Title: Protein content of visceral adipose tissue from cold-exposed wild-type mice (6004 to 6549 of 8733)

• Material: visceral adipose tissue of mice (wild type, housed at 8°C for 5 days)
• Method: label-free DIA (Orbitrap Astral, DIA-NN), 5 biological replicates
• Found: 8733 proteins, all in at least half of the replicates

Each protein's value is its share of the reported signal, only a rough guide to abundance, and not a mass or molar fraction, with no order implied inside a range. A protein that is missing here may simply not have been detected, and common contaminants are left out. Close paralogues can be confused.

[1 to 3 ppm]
• Abcc5
• Abhd3
• Abi2
• Accs
• Actr8
• Adat2
• Adh7
• Adnp
• Adora1
• Afap1l1
• Aldh1l2
• Ampd1
• Anapc7
• Ap3b2
• Ap3s2
• Apba3
• Appbp2
• Arhgef15
• Arl15
• Arrb2
• Arrdc1
• Ascc2
• Atg9a
• Atl1
• Atm
• Atp1b2
• Atp6ap2
• B4galnt1
• Bad
• Bcl2l1
• Bcl2l2
• Bloc1s1
• Bloc1s5
• Bmper
• Brd3
• Bud31
• Cadm1
• Calhm2
• Card10
• Ccdc186
• Ccdc50
• Ccnd3
• Cd300ld3
• Cdh11
• Cdkn2aip
• Cebpa
• Cend1
• Cenpa
• Cep131
• Cers6
• Chchd7
• Chml
• Chtop
• Clcn3
• Clec11a
• Clec12a
• Clns1a
• Cnot2
• Cnot7
• Col5a2
• Cpm
• Crispld2
• Cstf2t
• Cwf19l1
• Cyb5r4
• Cyp2c37
• Cyp2j6
• Cystm1
• Daam2
• Dda1
• Ddc
• Dffa
• Dgkd
• Dgkh
• Dhrs9
• Dhx34
• Dlgap4
• Dmwd
• Dnaaf9
• Dnajb14
• Dpf2
• Dph6
• Dram2
• Dsp
• Dusp28
• Dvl2
• Dxo
• Dyrk1a
• Ebf1
• Edem1
• Eef1akmt1
• Eef1akmt2
• Efr3b
• Ehbp1
• Emb
• Ep300
• Esr1
• Etnk1
• Exosc2
• Ext2
• Fads1
• Fam120b
• Fbh1
• Fbxl4
• Fbxo9
• Fbxw11
• Fcgr3
• Fgd2
• Fgfrl1
• Filip1
• Filip1l
• Folr1
• Gas1
• Gbp4
• Gdpgp1
• Gk5
• Glmn
• Glyctk
• Gm12250
• Gmip
• Gnl3
• Golm1
• Gp1bb
• Gpatch11
• Gprc5b
• Gsta1
• Gstm7
• Gtf2f2
• Gtf3c5
• H2-Q8
• Hltf
• Hyal2
• Hypk
• Idnk
• Ift81
• Igf2bp2
• Ina
• Ints9
• Irf2bp1
• Isy1
• Jak3
• Jmy
• Kat2b
• Khnyn
• Kiaa1671
• Ksr1
• Lcat
• Loxl2
• Lpin3
• Map3k11
• Map4k2
• Mast4
• Mcf2l
• Med23
• Mgme1
• Mill2
• Mmp11
• Mon1a
• Mrm2
• Msl1
• Mtcl2
• Mtfmt
• Mthfsd
• Mtmr12
• Mtrf1
• Mtss1
• Mvb12a
• Mycbp
• Myo7a
• Nbea
• Nbn
• Ncan
• Ndor1
• Nfatc3
• Noc2l
• Nrf1
• Ntm
• Olfm1
• Otulinl
• Oxtr
• P01675 Ig kappa chain V-VI region XRPC 44
• P01787 Ig heavy chain V regions TEPC 15/S107/HPCM1/HPCM2/HPCM3
• Parg
• Pdcd11
• Pgk2
• Pgpep1
• Phospho2
• Pigw
• Pipox
• Pla1a
• Pld1
• Plekhm2
• Plod2
• Pnlip
• Polr1g
• Polr3b
• Ppfia3
• Ppip5k2
• Prelid1
• Prex1
• Prorp
• Prpf39
• Prune2
• Ptpn2
• Ptrh1
• Pusl1
• Pxk
• Q8BN57 Protein C3orf33 homolog
• Q9D9H8 Mitochondrial protein C2orf69 homolog
• Rbm27
• Rbm42
• Rbm45
• Rem1
• Retnla
• Rfc2
• Rnf185
• Rpa3
• Rpap1
• Rpl39
• Rrm2b
• Rxra
• Rxrb
• Sdhaf2
• Sds
• Sema4a
• Serpinb8
• Serpine2
• Sgms1
• Sharpin
• Slc18b1
• Slc24a3
• Slc25a36
• Slc29a3
• Slc48a1
• Slc6a6
• Slc7a6
• Snx11
• Sorl1
• Sos2
• Spns2
• Spon1
• Srpk1
• Ssu72
• Stard3
• Stk17b
• Stradb
• Tbc1d32
• Tcf20
• Thbs2
• Tmem179b
• Tmem259
• Tmem53
• Tmem63a
• Tmod1
• Trabd
• Traf3
• Traf7
• Trhde
• Trim24
• Trit1
• Ttc28
• Ttc39c
• Ttl
• Tubgcp4
• U2af1l4
• Ubac2
• Ubap2
• Ube2f
• Ube2q2
• Ubtd1
• Unc13d
• Wdr35
• Wwp2
• Xpo6
• Zhx2
• Zscan26

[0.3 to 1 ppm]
• Abca2
• Abca3
• Adar
• Adgrl2
• Agpat5
• Alg12
• Alg13
• Alg3
• Ankrd28
• Ankrd46
• Ap5b1
• Ap5m1
• Apc
• Apobec2
• Arfrp1
• Arhgap32
• Atg14
• Atg2b
• Atp11b
• Atp13a2
• Baat
• Bmal1
• Bnip3l
• Brf1
• C1qtnf1
• Calcrl
• Casc3
• Ccdc102a
• Ccdc88c
• Ccl6
• Ccnyl1
• Cd59b
• Cdk18
• Cela3b
• Cep55
• Chil3
• Chmp1b2
• Cilk1
• Coa6
• Cox10
• Crls1
• Csnk1g3
• Ctdnep1
• Cul9
• Cyp2c54
• Dbr1
• Ddx52
• Dennd3
• Dennd5b
• Derpc
• Dhrs13
• Dimt1
• Dis3l
• Dnajc30
• Dr1
• Ear2
• Eci3
• Edc3
• Emc9
• Enpp1
• Ero1b
• Etfbkmt
• F5
• F9
• Fbxo11
• Fgf2
• Fgfr1op2
• Flrt2
• Ftsj1
• Garnl3
• Gas2l1
• Gck
• Grk5
• Grtp1
• Gtpbp8
• Hace1
• Hdac7
• Hemk1
• Hmg20a
• Hpf1
• Ift122
• Iglc2
• Ikbke
• Inpp5e
• Ints11
• Irak2
• Jmjd6
• Jtb
• Kctd3
• Kdm3b
• Klhl11
• Kmo
• Leng1
• Leng8
• Lig1
• Lig3
• Lpar1
• Lrrc58
• Lsm10
• Ltbp2
• Mafg
• Man1a2
• Manea
• Map3k3
• Mapk8
• Mapk8ip3
• Mapkap1
• Mapt
• Mau2
• Mcrip2
• Med1
• Megf8
• Mettl15
• Mfap1a/Mfap1b
• Mgp
• Mnt
• Morf4l2
• Mrap
• Mrpl32
• Mrto4
• Msrb1
• Mst1
• Mtif3
• Mug2
• Myo10
• Myo19
• Myo9a
• Naa40
• Ncoa2
• Ncoa3
• Nexn
• Nfat5
• Nfkbia
• Nhlrc3
• Nmd3
• Nmnat1
• Nob1
• Nol11
• Nol3
• Nol8
• Nop2
• Nova1
• Nr1h3
• Nr2f6
• Nsun4
• Numbl
• Nup42
• Oas3
• Ormdl1
• Osbpl5
• Ovca2
• P01629 Ig kappa chain V-II region 2S1.3
• Paat
• Padi2
• Pard3
• Patl1
• Pde4a
• Pdpn
• Pes1
• Phactr4
• Phlpp1
• Pi4k2b
• Pik3cd
• Plekhg3
• Plekhg5
• Pls1
• Plscr4
• Pnkd
• Pold3
• Polr1b
• Polr3c
• Polr3e
• Polr3f
• Ppil3
• Ppp1r13b
• Pptc7
• Prmt9
• Prrg3
• Ptgds
• Ptger3
• Ptma
• Ptpn21
• Pwp2
• Q3TQI7 Splicing factor C9orf78 homolog
• Q8C5K5 Uncharacterized protein CXorf38 homolog
• Q922M7 Ashwin
• Rab27b
• Rab3ip
• Rab4a
• Rab5if
• Rasal3
• Rbbp6
• Rcan1
• Rcc1l
• Retreg2
• Rfc1
• Rgs7bp
• Rhpn2
• Ric1
• Riox2
• Rnaseh2b
• Rnf181
• Rpusd3
• Rrad
• Rrp9
• Samd4b
• Sap30l
• Secisbp2
• Sema4b
• Setd1a
• Shroom4
• Sirt1
• Ski
• Slc19a1
• Slc25a26
• Slc25a39
• Slc35e1
• Slc43a2
• Slc52a2
• Smarcal1
• Smim12
• Snupn
• Snx13
• Spats2l
• Spout1
• Spp2
• Srr
• Stbd1
• Ston1
• Stx1b
• Stx3
• Syde1
• Synj2
• Sytl4
• Taf5
• Tasor
• Tbc1d10a
• Thbs4
• Timp2
• Tle5
• Tmcc1
• Tmem222
• Tmem238
• Tmub1
• Tnfrsf23
• Tnip2
• Tp53bp1
• Tpsb2
• Tspan31
• Tspan4
• Ttbk2
• Tubgcp6
• Tulp3
• Txnl4a
• Ube2w
• Uck2
• Usp30
• Utp14a
• Utp15
• Wdr89
• Wtip
• Xpc
• Xpr1
• Ypel5
• Zdhhc20
• Zfand2b
• Zhx3
• Znf330
• Znrd2
• Znrf2